== Fjoh_0225 (Peptidase subfamily M48-like protein), Flavobacterium johnsoniae ==

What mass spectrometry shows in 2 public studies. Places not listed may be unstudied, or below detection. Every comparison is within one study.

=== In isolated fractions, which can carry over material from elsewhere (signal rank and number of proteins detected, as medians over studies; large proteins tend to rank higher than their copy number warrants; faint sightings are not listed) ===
- cultured cells, outer membrane: rank 310 of 1800 (1 study)
- cultured cells, soluble fraction: rank 380 of 2400 (1 study)
- cultured cells, culture medium: rank 290 of 1200 (1 study)